# FKBP4, peptidylprolyl isomerase in Macaca fascicularis

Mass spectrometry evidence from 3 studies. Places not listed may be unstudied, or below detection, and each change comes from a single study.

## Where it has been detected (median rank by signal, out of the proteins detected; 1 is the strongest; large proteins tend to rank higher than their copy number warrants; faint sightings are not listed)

- spinal cord; no. 540 of 5200 (1 study)
- cerebral cortex; no. 690 of 5300 (1 study)
- liver; no. 1100 of 4300 (1 study)

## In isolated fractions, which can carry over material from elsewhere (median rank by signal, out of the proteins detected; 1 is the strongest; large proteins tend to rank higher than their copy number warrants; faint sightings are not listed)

- cerebral cortex, synaptosomes; no. 1400 of 7900 (1 study)